Macaca fascicularis GABRA1, Gamma-aminobutyric acid receptor subunit alpha-1

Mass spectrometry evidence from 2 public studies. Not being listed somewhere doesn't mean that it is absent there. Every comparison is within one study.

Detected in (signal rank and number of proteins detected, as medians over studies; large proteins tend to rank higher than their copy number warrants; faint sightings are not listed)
* cerebral cortex [no. 1200 of 5300 (1 study)]
* spinal cord [no. 3600 of 5200 (1 study)]

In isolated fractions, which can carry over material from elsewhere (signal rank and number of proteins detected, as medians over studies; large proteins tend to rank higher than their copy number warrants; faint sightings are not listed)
* cerebral cortex, synaptosomes [no. 680 of 7900 (1 study)]